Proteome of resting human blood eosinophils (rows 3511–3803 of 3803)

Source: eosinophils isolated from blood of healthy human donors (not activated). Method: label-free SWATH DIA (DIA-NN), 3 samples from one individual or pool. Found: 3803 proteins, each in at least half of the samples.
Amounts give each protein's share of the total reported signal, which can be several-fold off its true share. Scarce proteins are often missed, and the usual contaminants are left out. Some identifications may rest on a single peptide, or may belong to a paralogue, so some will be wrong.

gene	accession	description	abundance (ppm)
MCCC1	Q96RQ3	Methylcrotonoyl-CoA carboxylase subunit alpha, mitochondrial	4.4
PSMB5	P28074	Proteasome subunit beta type-5	4.3
WDR33	Q9C0J8	pre-mRNA 3' end processing protein WDR33	4.3
ZMYND8	Q9ULU4	MYND-type zinc finger-containing chromatin reader ZMYND8	4.3
PIGU	Q9H490	GPI-anchor transamidase component PIGU	4.3
RBM5	P52756	RNA-binding protein 5	4.3
BCKDK	O14874	Branched-chain alpha-ketoacid dehydrogenase kinase	4.3
ITGB3	P05106	Integrin beta-3	4.3
LUC7L	Q9NQ29	Putative RNA-binding protein Luc7-like 1	4.3
EXOSC1	Q9Y3B2	Exosome complex component CSL4	4.3
E2F4	Q16254	Transcription factor E2F4	4.3
NACC1	Q96RE7	Nucleus accumbens-associated protein 1	4.3
EXOSC5	Q9NQT4	Exosome complex component RRP46	4.3
CHD1L	Q86WJ1	Chromodomain-helicase-DNA-binding protein 1-like	4.2
HTRA2	O43464	Serine protease HTRA2, mitochondrial	4.2
SYNRG	Q9UMZ2	Synergin gamma	4.2
RDH13	Q8NBN7	Retinol dehydrogenase 13	4.2
RBKS	Q9H477	Ribokinase	4.2
PAG1	Q9NWQ8	Phosphoprotein associated with glycosphingolipid-enriched microdomains 1	4.2
HECTD4	Q9Y4D8	Probable E3 ubiquitin-protein ligase HECTD4	4.2
DBT	P11182	Lipoamide acyltransferase component of branched-chain alpha-keto acid dehydrogenase complex, mitochondrial	4.2
QRICH1	Q2TAL8	Transcriptional regulator QRICH1	4.2
JAGN1	Q8N5M9	Protein jagunal homolog 1	4.1
DDX27	Q96GQ7	Probable ATP-dependent RNA helicase DDX27	4.1
C8orf82	Q6P1X6	UPF0598 protein C8orf82	4.1
UBE2J1	Q9Y385	Ubiquitin-conjugating enzyme E2 J1	4.1
PELO	Q9BRX2	Protein pelota homolog	4.1
FOXK1	P85037	Forkhead box protein K1	4.1
ZC3H14	Q6PJT7	Zinc finger CCCH domain-containing protein 14	4.1
DTNBP1	Q96EV8	Dysbindin	4
SLC35B2	Q8TB61	Adenosine 3'-phospho 5'-phosphosulfate transporter 1	4
CLPB	Q9H078	Mitochondrial disaggregase	4
ATL2	Q8NHH9	Atlastin-2	4
CA4	P22748	Carbonic anhydrase 4	4
RANBP9	Q96S59	Ran-binding protein 9	4
NIPBL	Q6KC79	Nipped-B-like protein	4
LILRB2/LILRB1	Q8N423	Leukocyte immunoglobulin-like receptor subfamily B member 2	4
TBC1D2	Q9BYX2	TBC1 domain family member 2A	4
KSR1	Q8IVT5	Kinase suppressor of Ras 1	4
EXOSC10	Q01780	Exosome complex component 10	4
ENOSF1	Q7L5Y1	Mitochondrial enolase superfamily member 1	4
LCLAT1	Q6UWP7	Lysocardiolipin acyltransferase 1	4
ELAC2	Q9BQ52	Zinc phosphodiesterase ELAC protein 2	4
ARPP19	P56211	cAMP-regulated phosphoprotein 19	4
NCOR1	O75376	Nuclear receptor corepressor 1	4
SRC	P12931	Proto-oncogene tyrosine-protein kinase Src	4
RSL1D1	O76021	Ribosomal L1 domain-containing protein 1	3.9
PSMG2	Q969U7	Proteasome assembly chaperone 2	3.9
ARHGAP26	Q9UNA1	Rho GTPase-activating protein 26	3.9
PDK1	Q15118	[Pyruvate dehydrogenase (acetyl-transferring)] kinase isozyme 1, mitochondrial	3.9
ALDH1B1	P30837	Aldehyde dehydrogenase X, mitochondrial	3.9
BSDC1	Q9NW68	BSD domain-containing protein 1	3.9
INTS12	Q96CB8	Integrator complex subunit 12	3.9
CISD1	Q9NZ45	CDGSH iron-sulfur domain-containing protein 1	3.9
SQSTM1	Q13501	Sequestosome-1	3.9
MED14	O60244	Mediator of RNA polymerase II transcription subunit 14	3.9
SAP130	Q9H0E3	Histone deacetylase complex subunit SAP130	3.9
GRB10	Q13322	Growth factor receptor-bound protein 10	3.8
EPG5	Q9HCE0	Ectopic P granules protein 5 homolog	3.8
MT2A/MT1E/MT1G/…	P02795	Metallothionein-2	3.8
TRAPPC11	Q7Z392	Trafficking protein particle complex subunit 11	3.8
IFI16	Q16666	Gamma-interferon-inducible protein 16	3.8
SLC67A1	Q96BI1	Solute carrier family 67 member A1	3.8
MKRN2	Q9H000	E3 ubiquitin-protein ligase makorin-2	3.8
DPYD	Q12882	Dihydropyrimidine dehydrogenase [NADP(+)]	3.8
POU2F1	P14859	POU domain, class 2, transcription factor 1	3.8
ABCF2	Q9UG63	ATP-binding cassette sub-family F member 2	3.8
STAU1	O95793	Double-stranded RNA-binding protein Staufen homolog 1	3.8
EGLN1	Q9GZT9	Egl nine homolog 1	3.8
ACADSB	P45954	Short/branched chain specific acyl-CoA dehydrogenase, mitochondrial	3.8
DCTPP1	Q9H773	dCTP pyrophosphatase 1	3.8
DTD1	Q8TEA8	D-aminoacyl-tRNA deacylase 1	3.8
WRNIP1	Q96S55	ATPase WRNIP1	3.7
PEX11B	O96011	Peroxisomal membrane protein 11B	3.7
LYAR	Q9NX58	Cell growth-regulating nucleolar protein	3.7
TTYH3	Q9C0H2	Protein tweety homolog 3	3.7
LSG1	Q9H089	Large subunit GTPase 1 homolog	3.7
MEPCE	Q7L2J0	7SK snRNA methylphosphate capping enzyme	3.7
VAV3	Q9UKW4	Guanine nucleotide exchange factor VAV3	3.7
SSR3	Q9UNL2	Translocon-associated protein subunit gamma	3.7
UPF2	Q9HAU5	Regulator of nonsense transcripts 2	3.7
CYB5R2	Q6BCY4	NADH-cytochrome b5 reductase 2	3.7
CC2D1A	Q6P1N0	Coiled-coil and C2 domain-containing protein 1A	3.7
CSNK1D	P48730	Casein kinase I isoform delta	3.7
CD33	P20138	Myeloid cell surface antigen CD33	3.7
HBS1L	Q9Y450	HBS1-like protein	3.6
HARS2	P49590	Histidine--tRNA ligase, mitochondrial	3.6
TMPPE	Q6ZT21	Transmembrane protein with metallophosphoesterase domain	3.6
GRAMD4	Q6IC98	GRAM domain-containing protein 4	3.6
SMARCA4	P51532	SWI/SNF-related matrix-associated actin-dependent regulator of chromatin subfamily A member 4	3.6
F5	P12259	Coagulation factor V	3.6
LSM12	Q3MHD2	Protein LSM12	3.6
CBX8	Q9HC52	Chromobox protein homolog 8	3.6
RBM12B	Q8IXT5	RNA-binding protein 12B	3.6
MX2	P20592	Interferon-induced GTP-binding protein Mx2	3.6
PPP2R1B	P30154	Serine/threonine-protein phosphatase 2A 65 kDa regulatory subunit A beta isoform	3.6
MTX1	Q13505	Metaxin-1	3.6
SUDS3	Q9H7L9	Sin3 histone deacetylase corepressor complex component SDS3	3.6
STRN4	Q9NRL3	Striatin-4	3.6
ORMDL2/ORMDL3/ORMDL1	Q53FV1	ORM1-like protein 2	3.6
FAHD2A	Q96GK7	Oxaloacetate tautomerase FAHD2A, mitochondrial	3.5
DYNLT3	P51808	Dynein light chain Tctex-type 3	3.5
TNFSF14	O43557	Tumor necrosis factor ligand superfamily member 14	3.5
PCID2	Q5JVF3	PCI domain-containing protein 2	3.5
GOLIM4	O00461	Golgi integral membrane protein 4	3.5
STARD3NL	O95772	STARD3 N-terminal-like protein	3.5
ERGIC3	Q9Y282	Endoplasmic reticulum-Golgi intermediate compartment protein 3	3.5
MPHOSPH8	Q99549	M-phase phosphoprotein 8	3.5
DAXX	Q9UER7	Death domain-associated protein 6	3.5
YTHDF3/YTHDF1/YTHDF2	Q7Z739	YTH domain-containing family protein 3	3.5
MED23	Q9ULK4	Mediator of RNA polymerase II transcription subunit 23	3.4
RNF2	Q99496	E3 ubiquitin-protein ligase RING2	3.4
RAPGEF1	Q13905	Rap guanine nucleotide exchange factor 1	3.4
COX20	Q5RI15	Cytochrome c oxidase assembly protein COX20, mitochondrial	3.4
GNPAT	O15228	Dihydroxyacetone phosphate acyltransferase	3.4
HSD17B7	P56937	3-keto-steroid reductase/17-beta-hydroxysteroid dehydrogenase 7	3.4
AFG2A	Q8NB90	ATPase family gene 2 protein homolog A	3.4
MCMBP	Q9BTE3	Mini-chromosome maintenance complex-binding protein	3.3
PPP4R3B/PPP4R3A	Q5MIZ7	Serine/threonine-protein phosphatase 4 regulatory subunit 3B	3.3
ATP2B4	P23634	Plasma membrane calcium-transporting ATPase 4	3.3
TDP1	Q9NUW8	Tyrosyl-DNA phosphodiesterase 1	3.3
COG6	Q9Y2V7	Conserved oligomeric Golgi complex subunit 6	3.3
NEU1	Q99519	Sialidase-1	3.3
GTPBP2	Q9BX10	GTP-binding protein 2	3.3
HDAC3	O15379	Histone deacetylase 3	3.3
CNNM3	Q8NE01	Metal transporter CNNM3	3.2
ISCA2	Q86U28	Iron-sulfur cluster assembly 2 homolog, mitochondrial	3.2
ATP2C1	P98194	Calcium-transporting ATPase type 2C member 1	3.2
B4GALT1	P15291	Beta-1,4-galactosyltransferase 1	3.2
TAB1	Q15750	TGF-beta-activated kinase 1 and MAP3K7-binding protein 1	3.2
ANAPC4	Q9UJX5	Anaphase-promoting complex subunit 4	3.2
ALG1	Q9BT22	Chitobiosyldiphosphodolichol beta-mannosyltransferase	3.2
NAA25	Q14CX7	N-alpha-acetyltransferase 25, NatB auxiliary subunit	3.1
SYVN1	Q86TM6	E3 ubiquitin-protein ligase synoviolin	3.1
EP300	Q09472	Histone acetyltransferase p300	3.1
DOP1B	Q9Y3R5	Protein DOP1B	3.1
GTF3C3	Q9Y5Q9	General transcription factor 3C polypeptide 3	3.1
ARID2	Q68CP9	AT-rich interactive domain-containing protein 2	3.1
SUZ12	Q15022	Polycomb protein SUZ12	3.1
CWC15	Q9P013	Spliceosome-associated protein CWC15 homolog	3.1
ADARB1	P78563	Double-stranded RNA-specific editase 1	3.1
SETD3	Q86TU7	Actin-histidine N-methyltransferase	3.1
LSM14B	Q9BX40	Protein LSM14 homolog B	3.1
GLUL	P15104	Glutamine synthetase	3
TRIM33	Q9UPN9	E3 ubiquitin-protein ligase TRIM33	3
VPS53	Q5VIR6	Vacuolar protein sorting-associated protein 53 homolog	3
TMX2	Q9Y320	Thioredoxin-related transmembrane protein 2	3
MMUT	P22033	Methylmalonyl-CoA mutase, mitochondrial	3
POLR1D	P0DPB6	DNA-directed RNA polymerases I and III subunit RPAC2	3
TRAF2	Q12933	TNF receptor-associated factor 2	3
INTS14	Q96SY0	Integrator complex subunit 14	3
DNAJC17	Q9NVM6	DnaJ homolog subfamily C member 17	3
CDK9	P50750	Cyclin-dependent kinase 9	3
NCAPD2	Q15021	Condensin complex subunit 1	3
FSCN1	Q16658	Fascin	3
ARR3	P36575	Arrestin-C	2.9
ABHD11	Q8NFV4	sn-1-specific diacylglycerol lipase ABHD11	2.9
ANO6	Q4KMQ2	Anoctamin-6	2.9
MTX2	O75431	Metaxin-2	2.9
SEC24B	O95487	Protein transport protein Sec24B	2.9
TIMM9	Q9Y5J7	Mitochondrial import inner membrane translocase subunit Tim9	2.9
NACA4P	Q9BZK3	Putative nascent polypeptide-associated complex subunit alpha-like protein	2.9
NUP188	Q5SRE5	Nucleoporin NUP188	2.9
LIMK1	P53667	LIM domain kinase 1	2.9
PPIL4	Q8WUA2	Peptidyl-prolyl cis-trans isomerase-like 4	2.8
KAT8	Q9H7Z6	Histone acetyltransferase KAT8	2.8
CMTR1	Q8N1G2	Cap-specific mRNA (nucleoside-2'-O-)-methyltransferase 1	2.7
CHTF18	Q8WVB6	Chromosome transmission fidelity protein 18 homolog	2.7
STUB1	Q9UNE7	E3 ubiquitin-protein ligase CHIP	2.7
MRPS24	Q96EL2	Small ribosomal subunit protein uS3m	2.7
RNF181	Q9P0P0	E3 ubiquitin-protein ligase RNF181	2.7
ASCC3	Q8N3C0	Activating signal cointegrator 1 complex subunit 3	2.6
SCFD2	Q8WU76	Sec1 family domain-containing protein 2	2.6
COG2	Q14746	Conserved oligomeric Golgi complex subunit 2	2.6
USP10	Q14694	Ubiquitin carboxyl-terminal hydrolase 10	2.6
BCKDHA	P12694	2-oxoisovalerate dehydrogenase subunit alpha, mitochondrial	2.6
ZFAND6	Q6FIF0	AN1-type zinc finger protein 6	2.6
PPIL2	Q13356	RING-type E3 ubiquitin-protein ligase PPIL2	2.6
CCDC43	Q96MW1	Coiled-coil domain-containing protein 43	2.6
NDUFB5	O43674	NADH dehydrogenase [ubiquinone] 1 beta subcomplex subunit 5, mitochondrial	2.6
WDR48	Q8TAF3	WD repeat-containing protein 48	2.6
FBXL20	Q96IG2	F-box/LRR-repeat protein 20	2.6
TRMT1L	Q7Z2T5	tRNA (guanine(27)-N(2))-dimethyltransferase	2.6
SCAF11	Q99590	Protein SCAF11	2.6
EMG1	Q92979	Ribosomal RNA small subunit methyltransferase NEP1	2.5
SBF1	O95248	Myotubularin-related protein 5	2.5
SRBD1	Q8N5C6	S1 RNA-binding domain-containing protein 1	2.5
XRN1	Q8IZH2	5'-3' exoribonuclease 1	2.5
PPP6R2	O75170	Serine/threonine-protein phosphatase 6 regulatory subunit 2	2.5
MED24	O75448	Mediator of RNA polymerase II transcription subunit 24	2.5
GABARAPL2	P60520	Gamma-aminobutyric acid receptor-associated protein-like 2	2.5
CNOT3	O75175	CCR4-NOT transcription complex subunit 3	2.5
UIMC1	Q96RL1	BRCA1-A complex subunit RAP80	2.5
AP4S1	Q9Y587	AP-4 complex subunit sigma-1	2.5
PLCB3	Q01970	1-phosphatidylinositol 4,5-bisphosphate phosphodiesterase beta-3	2.5
TXNDC9	O14530	Thioredoxin domain-containing protein 9	2.5
ATP11A/ATP11B	P98196	Phospholipid-transporting ATPase IH	2.4
CPD	O75976	Carboxypeptidase D	2.4
LGALS3BP	Q08380	Galectin-3-binding protein	2.4
DBN1	Q16643	Drebrin	2.4
TIMM8B	Q9Y5J9	Mitochondrial import inner membrane translocase subunit Tim8 B	2.3
SEPSECS	Q9HD40	O-phosphoseryl-tRNA(Sec) selenium transferase	2.3
RBM33	Q96EV2	RNA-binding protein 33	2.3
SMPD4	Q9NXE4	Sphingomyelin phosphodiesterase 4	2.3
CSTF2T	Q9H0L4	Cleavage stimulation factor subunit 2 tau variant	2.3
PSPH	P78330	Phosphoserine phosphatase	2.3
NDC1	Q9BTX1	Nucleoporin NDC1	2.3
DHRS7B	Q6IAN0	Dehydrogenase/reductase SDR family member 7B	2.3
EMC4	Q5J8M3	ER membrane protein complex subunit 4	2.3
ASPH	Q12797	Aspartyl/asparaginyl beta-hydroxylase	2.3
RABGAP1L	Q5R372	Rab GTPase-activating protein 1-like	2.3
C9orf78	Q9NZ63	Splicing factor C9orf78	2.3
NEMP1	O14524	Nuclear envelope integral membrane protein 1	2.3
NDRG1	Q92597	Protein NDRG1	2.3
VPS37B	Q9H9H4	Vacuolar protein sorting-associated protein 37B	2.3
CDYL	Q9Y232	Chromodomain Y-like protein	2.3
SLC25A10	Q9UBX3	Mitochondrial dicarboxylate carrier	2.3
TPSB2/TPSAB1	P20231	Tryptase beta-2	2.2
CDK7	P50613	Cyclin-dependent kinase 7	2.2
GLIPR1	P48060	Glioma pathogenesis-related protein 1	2.2
GNL3L	Q9NVN8	Guanine nucleotide-binding protein-like 3-like protein	2.2
TNIP1	Q15025	TNFAIP3-interacting protein 1	2.2
NCBP3	Q53F19	Nuclear cap-binding protein subunit 3	2.2
TRIM56	Q9BRZ2	E3 ubiquitin-protein ligase TRIM56	2.2
ANKRD17/ANKHD1	O75179	Ankyrin repeat domain-containing protein 17	2.2
SIGLEC7	Q9Y286	Sialic acid-binding Ig-like lectin 7	2.2
SLC27A2	O14975	Long-chain fatty acid transport protein 2	2.2
PIH1D1	Q9NWS0	PIH1 domain-containing protein 1	2.2
OS9	Q13438	Protein OS-9	2.1
NKRF	O15226	NF-kappa-B-repressing factor	2.1
ANKMY2	Q8IV38	Ankyrin repeat and MYND domain-containing protein 2	2.1
IKZF3	Q9UKT9	Zinc finger protein Aiolos	2.1
DYM	Q7RTS9	Dymeclin	2.1
BAZ2A	Q9UIF9	Bromodomain adjacent to zinc finger domain protein 2A	2.1
TRMT112	Q9UI30	Multifunctional methyltransferase subunit TRM112-like protein	2.1
BECN1	Q14457	Beclin-1	2.1
RNF113A	O15541	E3 ubiquitin-protein ligase RNF113A	2.1
CTIF	O43310	CBP80/20-dependent translation initiation factor	2.1
BOD1L1	Q8NFC6	Biorientation of chromosomes in cell division protein 1-like 1	2.1
RRM1	P23921	Ribonucleoside-diphosphate reductase large subunit	2
SCO1	O75880	Protein SCO1 homolog, mitochondrial	2
TRIP13	Q15645	Pachytene checkpoint protein 2 homolog	2
SS18	Q15532	Protein SSXT	2
ACOT1	Q86TX2	Acyl-coenzyme A thioesterase 1	2
NT5C3A	Q9H0P0	Cytosolic 5'-nucleotidase 3A	2
SCRIB	Q14160	Protein scribble homolog	1.9
ARL5A	Q9Y689	ADP-ribosylation factor-like protein 5A	1.9
ARMH3	Q5T2E6	Armadillo-like helical domain-containing protein 3	1.9
FLYWCH2	Q96CP2	FLYWCH family member 2	1.9
MPC2	O95563	Mitochondrial pyruvate carrier 2	1.9
TEX264	Q9Y6I9	Testis-expressed protein 264	1.9
UBE4B	O95155	Ubiquitin conjugation factor E4 B	1.9
UBE2G1	P62253	Ubiquitin-conjugating enzyme E2 G1	1.8
GK	P32189	Glycerol kinase	1.8
VIRMA	Q69YN4	Protein virilizer homolog	1.8
CNOT9	Q92600	CCR4-NOT transcription complex subunit 9	1.7
RNGTT	O60942	mRNA-capping enzyme	1.7
WDR12	Q9GZL7	Ribosome biogenesis protein WDR12	1.7
GTPBP4	Q9BZE4	GTP-binding protein 4	1.7
RWDD4	Q6NW29	RWD domain-containing protein 4	1.7
THG1L	Q9NWX6	Probable tRNA(His) guanylyltransferase	1.7
N4BP1	O75113	NEDD4-binding protein 1	1.7
NFU1	Q9UMS0	NFU1 iron-sulfur cluster scaffold homolog, mitochondrial	1.7
ISY1	Q9ULR0	Pre-mRNA-splicing factor ISY1 homolog	1.7
RMDN3	Q96TC7	Regulator of microtubule dynamics protein 3	1.7
MFN1	Q8IWA4	Mitofusin-1	1.7
KEAP1	Q14145	Kelch-like ECH-associated protein 1	1.6
RRM2B	Q7LG56	Ribonucleoside-diphosphate reductase subunit M2 B	1.6
BTAF1	O14981	TATA-binding protein-associated factor 172	1.6
ERG28	Q9UKR5	Ergosterol biosynthetic protein 28 homolog	1.6
CDC16	Q13042	Cell division cycle protein 16 homolog	1.6
KDM2A	Q9Y2K7	Lysine-specific demethylase 2A	1.6
ACY1	Q03154	Aminoacylase-1	1.6
TRMT6	Q9UJA5	tRNA (adenine(58)-N(1))-methyltransferase non-catalytic subunit TRM6	1.6
CHD1/CHD2	O14646	Chromodomain-helicase-DNA-binding protein 1	1.5
PUM1/PUM2	Q14671	Pumilio homolog 1	1.5
CD99	P14209	CD99 antigen	1.5
ACYP2	P14621	Acylphosphatase-2	1.5
HBG2	P69892	Hemoglobin subunit gamma-2	1.5
NOSIP	Q9Y314	Nitric oxide synthase-interacting protein	1.5
SCAMP1	O15126	Secretory carrier-associated membrane protein 1	1.5
CHCHD4	Q8N4Q1	Mitochondrial intermembrane space import and assembly protein 40	1.4
GNL3	Q9BVP2	Guanine nucleotide-binding protein-like 3	1.4
USE1	Q9NZ43	Vesicle transport protein USE1	1.4
MON2	Q7Z3U7	Protein MON2 homolog	1.4
TM9SF1	O15321	Transmembrane 9 superfamily member 1	1.3
CDC123	O75794	Translation initiation factor eIF2 assembly protein	1.3
SCAF8	Q9UPN6	SR-related and CTD-associated factor 8	1.3
CLPTM1L	Q96KA5	Lipid scramblase CLPTM1L	1.1
OSBPL11	Q9BXB4	Oxysterol-binding protein-related protein 11	1.1
WDR74	Q6RFH5	WD repeat-containing protein 74	1.1
THUMPD3	Q9BV44	tRNA (guanine(6)-N(2))-methyltransferase THUMP3	1
STAP1	Q9ULZ2	Signal-transducing adaptor protein 1	0.59